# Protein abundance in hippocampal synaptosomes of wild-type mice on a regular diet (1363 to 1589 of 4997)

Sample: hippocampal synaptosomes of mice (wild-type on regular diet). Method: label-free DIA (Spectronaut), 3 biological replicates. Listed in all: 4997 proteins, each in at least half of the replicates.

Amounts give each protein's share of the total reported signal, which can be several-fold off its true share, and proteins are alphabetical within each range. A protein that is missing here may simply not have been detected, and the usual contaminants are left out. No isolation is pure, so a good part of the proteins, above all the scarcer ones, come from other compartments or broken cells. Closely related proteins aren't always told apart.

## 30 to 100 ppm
Abcb8 (Mitochondrial potassium channel ATP-binding subunit) [Q9CXJ4]: known location: mitochondrion; Abcg2 (Broad substrate specificity ATP-binding cassette transporter ABCG2) [Q7TMS5]: known location: cell membrane and apical cell membrane; Abhd10 (Palmitoyl-protein thioesterase ABHD10, mitochondrial) [Q6PE15]: known location: mitochondrion; Acaa1a (3-ketoacyl-CoA thiolase A, peroxisomal) [Q921H8]: known location: peroxisome; Acat2 (Acetyl-CoA acetyltransferase, cytosolic) [Q8CAY6]: known location: cytoplasm and cytosol; Acsl1 (Long-chain-fatty-acid--CoA ligase 1) [P41216]: known location: mitochondrion and peroxisome; Adrm1 (Proteasomal ubiquitin receptor ADRM1) [Q9JKV1]: known location: cytoplasm and nucleus; Afdn (Afadin) [Q9QZQ1]: known location: cell junction and adherens junction; Ak2 (Adenylate kinase 2, mitochondrial) [Q9WTP6]: known location: mitochondrion; Akap7 (A-kinase anchor protein 7 isoform alpha) [O55074]: known location: lateral cell membrane; Aldh9a1 (4-trimethylaminobutyraldehyde dehydrogenase) [Q9JLJ2]: known location: cytoplasm and cytosol; Ap1m1 (AP-1 complex subunit mu-1) [P35585]: known location: Golgi and cytoplasmic vesicle; Apmap (Adipocyte plasma membrane-associated protein) [Q9D7N9]: known location: membrane; Appl1 (DCC-interacting protein 13-alpha) [Q8K3H0]: known location: early endosome membrane and nucleus; Aqp4 (Aquaporin-4) [P55088]: known location: cell membrane and basolateral cell membrane.
Arl3 (ADP-ribosylation factor-like protein 3) [Q9WUL7]: known location: Golgi and cytoplasm; Atat1 (Alpha-tubulin N-acetyltransferase 1) [Q8K341]: known location: cytoplasm and membrane; Atp6v1g1 (V-type proton ATPase subunit G 1) [Q9CR51]: known location: apical cell membrane; Atp9a (Probable phospholipid-transporting ATPase IIA) [O70228]: known location: early endosome membrane and recycling endosome membrane; Avl9 (Late secretory pathway protein AVL9 homolog) [Q80U56]: known location: recycling endosome and membrane; Banf1 (Barrier-to-autointegration factor) [O54962]: known location: nucleus and chromosome; Bcas1 (Breast carcinoma-amplified sequence 1 homolog) [Q80YN3]: known location: cytoplasm; Bcl2l13 (Bcl-2-like protein 13) [P59017]: known location: mitochondrion; Bcr (Breakpoint cluster region protein) [Q6PAJ1]: known location: postsynaptic density and cell projection; Blmh (Bleomycin hydrolase) [Q8R016]: known location: cytoplasm and cytoplasmic granule; Cacna1b (Voltage-dependent N-type calcium channel subunit alpha-1B) [O55017]: known location: membrane; Cacnb3 (Voltage-dependent L-type calcium channel subunit beta-3) [P54285]: known location: cytoplasm; Carmil2 (Capping protein, Arp2/3 and myosin-I linker protein 2) [Q3V3V9]: known location: cytoplasm and cytoskeleton; Ccdc90b (Coiled-coil domain-containing protein 90B, mitochondrial) [Q8C3X2]: known location: mitochondrion; Cdc42bpb (Serine/threonine-protein kinase MRCK beta) [Q7TT50]: known location: cytoplasm and cell membrane.
Cdh10 (Cadherin-10) [P70408]: known location: cell membrane; Cdh4 (Cadherin-4) [P39038]: known location: cell membrane; Cdip1 (Cell death-inducing p53-target protein 1) [Q9DB75]: known location: late endosome membrane and lysosome; Cdkl5 (Cyclin-dependent kinase-like 5) [Q3UTQ8]: known location: nucleus and cytoplasm; Cep170 (Centrosomal protein of 170 kDa) [Q6A065]: known location: cytoplasm and cytoskeleton; Chgb (Secretogranin-1) [P16014]: known location: secreted; Chl1 (Neural cell adhesion molecule L1-like protein) [P70232]: known location: cell membrane and secreted; Chmp5 (Charged multivesicular body protein 5) [Q9D7S9]: known location: cytoplasm and cytosol; Ckap5 (Cytoskeleton-associated protein 5) [A2AGT5]: known location: cytoplasm and cytoskeleton; Clcn4 (H(+)/Cl(-) exchange transporter 4) [Q61418]: known location: early endosome membrane and late endosome membrane; Clpp (ATP-dependent Clp protease proteolytic subunit, mitochondrial) [O88696]: known location: mitochondrion; Clybl (Citramalyl-CoA lyase, mitochondrial) [Q8R4N0]: known location: mitochondrion; Coa3 (Cytochrome c oxidase assembly factor 3 homolog, mitochondrial) [Q9D2R6]: known location: mitochondrion; Cops3 (COP9 signalosome complex subunit 3) [O88543]: known location: cytoplasm and nucleus; Cops6 (COP9 signalosome complex subunit 6) [O88545]: known location: cytoplasm and nucleus.
Cops7a (COP9 signalosome complex subunit 7a) [Q9CZ04]: known location: cytoplasm and nucleus; Cpne1 (Copine-1) [Q8C166]: known location: nucleus and cytoplasm; Crk (Adapter molecule crk) [Q64010]: known location: cytoplasm and cell membrane; Crtac1 (Cartilage acidic protein 1) [Q8R555]: known location: secreted and extracellular space; Cryz (Quinone oxidoreductase) [P47199]: known location: cytoplasm; Csnk1e (Casein kinase I isoform epsilon) [Q9JMK2]: known location: cytoplasm and nucleus; Cyld (Ubiquitin carboxyl-terminal hydrolase CYLD) [Q80TQ2]: known location: cytoplasm and perinuclear region; Cyp46a1 (Cholesterol 24-hydroxylase) [Q9WVK8]: known location: endoplasmic reticulum and microsome membrane; Ddost (Dolichyl-diphosphooligosaccharide--protein glycosyltransferase 48 kDa subunit) [O54734]: known location: endoplasmic reticulum; Ddx1 (ATP-dependent RNA helicase DDX1) [Q91VR5]: known location: nucleus and cytoplasm; Dnajb2 (DnaJ homolog subfamily B member 2) [Q9QYI5]: known location: cytoplasm and nucleus; Dtna (Dystrobrevin alpha) [Q9D2N4]: known location: cytoplasm and synapse; Dusp3 (Dual specificity protein phosphatase 3) [Q9D7X3]: known location: nucleus and cytoplasm; Entpd2 (Ectonucleoside triphosphate diphosphohydrolase 2) [O55026]: known location: cell membrane; Ephx1 (Epoxide hydrolase 1) [Q9D379]: known location: microsome membrane and endoplasmic reticulum.
Epm2aip1 (EPM2A-interacting protein 1) [Q8VEH5]: known location: endoplasmic reticulum; Erlin2 (Erlin-2) [Q8BFZ9]: known location: endoplasmic reticulum; Eva1a (Protein eva-1 homolog A) [Q91WM6]: known location: endoplasmic reticulum and lysosome; Exoc3 (Exocyst complex component 3) [Q6KAR6]: known location: cytoplasm and perinuclear region; Exoc4 (Exocyst complex component 4) [O35382]: known location: midbody and midbody ring; Fahd1 (Oxaloacetate tautomerase FAHD1, mitochondrial) [Q8R0F8]: known location: mitochondrion and cytoplasm; Fam163b (Protein FAM163B) [Q8BUM6]: known location: membrane; Fam210a (Protein FAM210A) [Q8BGY7]: known location: membrane and mitochondrion; Fastkd2 (FAST kinase domain-containing protein 2, mitochondrial) [Q922E6]: known location: mitochondrion; Fbxl16 (F-box/LRR-repeat protein 16) [A2RT62]; Fhl1 (Four and a half LIM domains protein 1) [P97447]: known location: cytoplasm and nucleus; Fkbp2 (Peptidyl-prolyl cis-trans isomerase FKBP2) [P45878]: known location: endoplasmic reticulum; Fmn2 (Formin-2) [Q9JL04]: known location: cytoplasm and cytoskeleton; G6pdx (Glucose-6-phosphate 1-dehydrogenase X) [Q00612]: known location: cytoplasm and cytosol; Gars1 (Glycine--tRNA ligase) [Q9CZD3]: known location: cytoplasm and mitochondrion.
Gba1 (Lysosomal acid glucosylceramidase) [P17439]: known location: lysosome; Gcdh (Glutaryl-CoA dehydrogenase, mitochondrial) [Q60759]: known location: mitochondrion; Gcsh (Glycine cleavage system H protein, mitochondrial) [Q91WK5]: known location: mitochondrion; Gde1 (Glycerophosphodiester phosphodiesterase 1) [Q9JL56]: known location: cell membrane and cytoplasmic vesicle membrane; Gfm1 (Elongation factor G, mitochondrial) [Q8K0D5]: known location: mitochondrion; Glrx5 (Glutaredoxin-related protein 5, mitochondrial) [Q80Y14]: known location: mitochondrion; Gmps (GMP synthase [glutamine-hydrolyzing]) [Q3THK7]: known location: cytoplasm and cytosol; Gna13 (Guanine nucleotide-binding protein subunit alpha-13) [P27601]: known location: membrane and melanosome; Gnai3 (Guanine nucleotide-binding protein G(i) subunit alpha-3) [Q9DC51]: known location: cytoplasm and cell membrane; Gnl1 (Guanine nucleotide-binding protein-like 1) [P36916]; Gprin3 (G protein-regulated inducer of neurite outgrowth 3) [Q8BWS5]; Grk2 (Beta-adrenergic receptor kinase 1) [Q99MK8]: known location: cytoplasm and cell membrane; Grk3 (G protein-coupled receptor kinase 3) [Q3UYH7]: known location: postsynapse and presynapse; Grm1 (Metabotropic glutamate receptor 1) [P97772]: known location: cell membrane and postsynaptic cell membrane; Hebp1 (Heme-binding protein 1) [Q9R257]: known location: cytoplasm.
Hsdl1 (Inactive hydroxysteroid dehydrogenase-like protein 1) [Q8BTX9]: known location: mitochondrion; Ipo7 (Importin-7) [Q9EPL8]: known location: cytoplasm and nucleus; Isca2 (Iron-sulfur cluster assembly 2 homolog, mitochondrial) [Q9DCB8]: known location: mitochondrion; Isoc2a (Isochorismatase domain-containing protein 2A) [P85094]: known location: cytoplasm and nucleus; Itm2c (Integral membrane protein 2C) [Q91VK4]: known location: lysosome and cell membrane; Itpa (Inosine triphosphate pyrophosphatase) [Q9D892]: known location: cytoplasm; Kcnj10 (ATP-sensitive inward rectifier potassium channel 10) [Q9JM63]: known location: membrane and basolateral cell membrane; Kif1b (Kinesin-like protein KIF1B) [Q60575]: known location: cytoplasm and cytoskeleton; Kif5b (Kinesin-1 heavy chain) [Q61768]: known location: cytoplasm and cytoskeleton; Kpna3 (Importin subunit alpha-4) [O35344]: known location: cytoplasm and nucleus; Lgals1 (Galectin-1) [P16045]: known location: secreted and extracellular space; Lypla1 (Acyl-protein thioesterase 1) [P97823]: known location: cytoplasm and cell membrane; Map2k2 (Dual specificity mitogen-activated protein kinase kinase 2) [Q63932]: known location: cytoplasm and membrane; Mat2a (S-adenosylmethionine synthase isoform type-2) [Q3THS6]; Mical3 ([F-actin]-monooxygenase MICAL3) [Q8CJ19]: known location: cytoplasm and cell cortex.
Micu3 (Calcium uptake protein 3, mitochondrial) [Q9CTY5]: known location: mitochondrion; Mpp3 (MAGUK p55 subfamily member 3) [O88910]: known location: apical cell membrane and cell membrane; Mtfr1l (Mitochondrial fission regulator 1-like) [Q9CWE0]: known location: mitochondrion; Mtpap (Poly(A) RNA polymerase, mitochondrial) [Q9D0D3]: known location: cytoplasm and mitochondrion; Naaa (N-acylethanolamine-hydrolyzing acid amidase) [Q9D7V9]: known location: lysosome and membrane; Nagk (N-acetyl-D-glucosamine kinase) [Q9QZ08]; Nap1l1 (Nucleosome assembly protein 1-like 1) [P28656]: known location: nucleus and cytoplasm; Nav1 (Neuron navigator 1) [Q8CH77]: known location: cytoplasm and cytoskeleton; Nck2 (Cytoplasmic protein NCK2) [O55033]: known location: cytoplasm and endoplasmic reticulum; Ncs1 (Neuronal calcium sensor 1) [Q8BNY6]: known location: Golgi and postsynaptic density; Ndel1 (Nuclear distribution protein nudE-like 1) [Q9ERR1]: known location: cytoplasm and cytoskeleton; Ndufa11 (NADH dehydrogenase [ubiquinone] 1 alpha subcomplex subunit 11) [Q9D8B4]: known location: mitochondrion; Ndufaf2 (NADH dehydrogenase [ubiquinone] 1 alpha subcomplex assembly factor 2) [Q59J78]: known location: mitochondrion; Nectin1 (Nectin-1) [Q9JKF6]: known location: cell membrane and cell junction; Nedd4 (E3 ubiquitin-protein ligase NEDD4) [P46935]: known location: cytoplasm and nucleus.
Nedd4l (E3 ubiquitin-protein ligase NEDD4-like) [Q8CFI0]: known location: cytoplasm and Golgi; Ngef (Ephexin-1) [Q8CHT1]: known location: cytoplasm and membrane; Nif3l1 (NIF3-like protein 1) [Q9EQ80]: known location: cytoplasm and nucleus; Nlgn4l (Neuroligin 4-like) [B0F2B4]: known location: cell membrane and postsynaptic cell membrane; Opalin (Opalin) [Q7M750]: known location: cell membrane; Osbp (Oxysterol-binding protein 1) [Q3B7Z2]: known location: cytoplasm and cytosol; Pafah1b3 (Platelet-activating factor acetylhydrolase IB subunit alpha1) [Q61205]: known location: cytoplasm; Pcyt2 (Ethanolamine-phosphate cytidylyltransferase) [Q922E4]; Pde1b (Dual specificity calcium/calmodulin-dependent 3',5'-cyclic nucleotide phosphodiesterase 1B) [Q01065]: known location: cytoplasm and cytosol; Pdia6 (Protein disulfide-isomerase A6) [Q922R8]: known location: endoplasmic reticulum and cell membrane; Pdpr (Pyruvate dehydrogenase phosphatase regulatory subunit, mitochondrial) [Q7TSQ8]: known location: mitochondrion; Pgd (6-phosphogluconate dehydrogenase, decarboxylating) [Q9DCD0]: known location: cytoplasm; Phpt1 (14 kDa phosphohistidine phosphatase) [Q9DAK9]: known location: cytoplasm; Pin1 (Peptidyl-prolyl cis-trans isomerase NIMA-interacting 1) [Q9QUR7]: known location: nucleus and cytoplasm; Pitpnm2 (Membrane-associated phosphatidylinositol transfer protein 2) [Q6ZPQ6]: known location: endomembrane system and cytoplasm.
Plxna1 (Plexin-A1) [P70206]: known location: cell membrane; Pmm1 (Phosphomannomutase 1) [O35621]: known location: cytoplasm; Pmpcb (Mitochondrial-processing peptidase subunit beta) [Q9CXT8]: known location: mitochondrion; Ppm1a (Protein phosphatase 1A) [P49443]: known location: nucleus and cytoplasm; Ppme1 (Protein phosphatase methylesterase 1) [Q8BVQ5]; Praf2 (PRA1 family protein 2) [Q9JIG8]: known location: endosome membrane; Prkar1a (cAMP-dependent protein kinase type I-alpha regulatory subunit) [Q9DBC7]: known location: cell membrane; Psma3 (Proteasome subunit alpha type-3) [O70435]: known location: cytoplasm and nucleus; Psma6 (Proteasome subunit alpha type-6) [Q9QUM9]: known location: cytoplasm and nucleus; Psmc3 (26S proteasome regulatory subunit 6A) [O88685]: known location: cytoplasm and nucleus; Psmc4 (26S proteasome regulatory subunit 6B) [P54775]: known location: cytoplasm and nucleus; Psmd13 (26S proteasome non-ATPase regulatory subunit 13) [Q9WVJ2]; Psmd9 (26S proteasome non-ATPase regulatory subunit 9) [Q9CR00]; Pvalb (Parvalbumin alpha) [P32848]; Rab11fip5 (Rab11 family-interacting protein 5) [Q8R361]: known location: cytoplasm and recycling endosome membrane.
Rab21 (Ras-related protein Rab-21) [P35282]: known location: endoplasmic reticulum and Golgi; Rab27b (Ras-related protein Rab-27B) [Q99P58]: known location: membrane and late endosome; Rab39b (Ras-related protein Rab-39B) [Q8BHC1]: known location: cell membrane and cytoplasmic vesicle membrane; Rabl6 (Rab-like protein 6) [Q5U3K5]: known location: nucleus and cytoplasm; Rap1gap (Rap1 GTPase-activating protein 1) [A2ALS5]: known location: Golgi; Rcan1 (Calcipressin-1) [Q9JHG6]; Rgs6 (Regulator of G-protein signaling 6) [Q9Z2H2]: known location: cytoplasm and cytosol; Rheb (GTP-binding protein Rheb) [Q921J2]: known location: endomembrane system and lysosome; Rnf126 (E3 ubiquitin-protein ligase RNF126) [Q91YL2]: known location: cytoplasm and nucleus; Rpl17 (Large ribosomal subunit protein uL22) [Q9CPR4]: known location: cytoplasm; Rpl19 (Large ribosomal subunit protein eL19) [P84099]: known location: cytoplasm; Rpl26 (Large ribosomal subunit protein uL24) [P61255]: known location: cytoplasm; Rpl27 (Large ribosomal subunit protein eL27) [P61358]: known location: cytoplasm and cytosol; Rpl3 (Large ribosomal subunit protein uL3) [P27659]: known location: nucleus and nucleolus; Rpl4 (Large ribosomal subunit protein uL4) [Q9D8E6]: known location: cytoplasm.
Rpn1 (Dolichyl-diphosphooligosaccharide--protein glycosyltransferase subunit 1) [Q91YQ5]: known location: endoplasmic reticulum; Rps21 (Small ribosomal subunit protein eS21) [Q9CQR2]: known location: cytoplasm and cytosol; Rps3a (Small ribosomal subunit protein eS1) [P97351]: known location: cytoplasm and nucleus; Rps5 (Small ribosomal subunit protein uS7) [P97461]: known location: cytoplasm and nucleus; Rps7 (Small ribosomal subunit protein eS7) [P62082]: known location: cytoplasm and cytoskeleton; Rps8 (Small ribosomal subunit protein eS8) [P62242]: known location: cytoplasm and membrane; Rpsa (Small ribosomal subunit protein uS2) [P14206]: known location: cell membrane and cytoplasm; Scn1a (Sodium channel protein type 1 subunit alpha) [A2APX8]: known location: cell membrane; Scn2b (Sodium channel regulatory subunit beta-2) [Q56A07]: known location: cell membrane and cell projection; Sec22b (Vesicle-trafficking protein SEC22b) [O08547]: known location: endoplasmic reticulum and Golgi; Sema4a (Semaphorin-4A) [Q62178]: known location: cell membrane; Setd7 (Histone-lysine N-methyltransferase SETD7) [Q8VHL1]: known location: nucleus and chromosome; Sgtb (Small glutamine-rich tetratricopeptide repeat-containing protein beta) [Q8VD33]; Sh3glb1 (Endophilin-B1) [Q9JK48]: known location: cytoplasm and Golgi; Sipa1l1 (Signal-induced proliferation-associated 1-like protein 1) [Q8C0T5]: known location: cytoplasm and cytoskeleton.
Slc12a6 (Solute carrier family 12 member 6) [Q924N4]: known location: cell membrane and basolateral cell membrane; Slc25a1 (Tricarboxylate transport protein, mitochondrial) [Q8JZU2]: known location: mitochondrion; Slc25a51 (Mitochondrial nicotinamide adenine dinucleotide transporter SLC25A51) [Q5HZI9]: known location: mitochondrion; Slc2a13 (Proton myo-inositol cotransporter) [Q3UHK1]: known location: cell membrane; Slc4a8 (Electroneutral sodium bicarbonate exchanger 1) [Q8JZR6]: known location: cell membrane and apical cell membrane; Slc9a1 (Sodium/hydrogen exchanger 1) [Q61165]: known location: cell membrane and basolateral cell membrane; Smpd3 (Sphingomyelin phosphodiesterase 3) [Q9JJY3]: known location: Golgi and cell membrane; Snd1 (Staphylococcal nuclease domain-containing protein 1) [Q78PY7]: known location: cytoplasm and nucleus; Snx4 (Sorting nexin-4) [Q91YJ2]: known location: early endosome and early endosome membrane; Sort1 (Sortilin) [Q6PHU5]: known location: Golgi and endosome membrane; Srm (Spermidine synthase) [Q64674]; Stk32c (Serine/threonine-protein kinase 32C) [Q8QZV4]; Stoml2 (Stomatin-like protein 2, mitochondrial) [Q99JB2]: known location: cell membrane and mitochondrion; Strn (Striatin) [O55106]: known location: cytoplasm and membrane; Stx6 (Syntaxin-6) [Q9JKK1]: known location: Golgi and recycling endosome membrane.
Svop (Synaptic vesicle 2-related protein) [Q8BFT9]: known location: cytoplasmic vesicle and secretory vesicle; Syn3 (Synapsin-3) [Q8JZP2]: known location: cytoplasmic vesicle and secretory vesicle; Syncrip (Heterogeneous nuclear ribonucleoprotein Q) [Q7TMK9]: known location: nucleus and nucleoplasm; Syne1 (Nesprin-1) [Q6ZWR6]: known location: nucleus and cytoplasm; Syt17 (Synaptotagmin-17) [Q920M7]: known location: membrane; Syt2 (Synaptotagmin-2) [P46097]: known location: cytoplasmic vesicle and secretory vesicle; Syt7 (Synaptotagmin-7) [Q9R0N7]: known location: cell membrane and presynaptic cell membrane; Tbcc (Tubulin-specific chaperone C) [Q8VCN9]: known location: cytoplasm; Tecpr1 (Tectonin beta-propeller repeat-containing protein 1) [Q80VP0]: known location: cytoplasmic vesicle and autophagosome membrane; Thnsl1 (Threonine synthase-like 1) [Q8BH55]; Tmem126a (Transmembrane protein 126A) [Q9D8Y1]: known location: mitochondrion; Tmem163 (Transmembrane protein 163) [Q8C996]: known location: cytoplasmic vesicle and secretory vesicle; Tmem198 (Transmembrane protein 198) [Q8BG75]: known location: membrane and cell membrane; Tnik (Traf2 and NCK-interacting protein kinase) [P83510]: known location: nucleus and cytoplasm; Tns3 (Tensin-3) [Q5SSZ5]: known location: cell junction and focal adhesion.
Tomm20 (Mitochondrial import receptor subunit TOM20 homolog) [Q9DCC8]: known location: mitochondrion; Tomm40 (Mitochondrial import receptor subunit TOM40 homolog) [Q9QYA2]: known location: mitochondrion; Tomm5 (Mitochondrial import receptor subunit TOM5 homolog) [B1AXP6]: known location: mitochondrion; Tpd52 (Tumor protein D52) [Q62393]; Trappc1 (Trafficking protein particle complex subunit 1) [Q5NCF2]: known location: Golgi and endoplasmic reticulum; Trappc4 (Trafficking protein particle complex subunit 4) [Q9ES56]: known location: postsynaptic cell membrane and Golgi; Ttyh3 (Protein tweety homolog 3) [Q6P5F7]: known location: cell membrane; Txn2 (Thioredoxin, mitochondrial) [P97493]: known location: mitochondrion; Ubxn6 (UBX domain-containing protein 6) [Q99PL6]: known location: cytoplasm and cytosol; Uchl3 (Ubiquitin carboxyl-terminal hydrolase isozyme L3) [Q9JKB1]: known location: cytoplasm; Vcl (Vinculin) [Q64727]: known location: cell membrane and cell junction; Vip (VIP peptides) [P32648]: known location: secreted; Vps13a (Intermembrane lipid transfer protein VPS13A) [Q5H8C4]: known location: mitochondrion and endoplasmic reticulum; Vps45 (Vacuolar protein sorting-associated protein 45) [P97390]: known location: Golgi and endosome membrane; Vps51 (Vacuolar protein sorting-associated protein 51 homolog) [Q3UVL4]: known location: Golgi and recycling endosome.
Vps52 (Vacuolar protein sorting-associated protein 52 homolog) [Q8C754]: known location: Golgi and endosome membrane; Xpnpep1 (Xaa-Pro aminopeptidase 1) [Q6P1B1]: known location: cytoplasm and cytosol.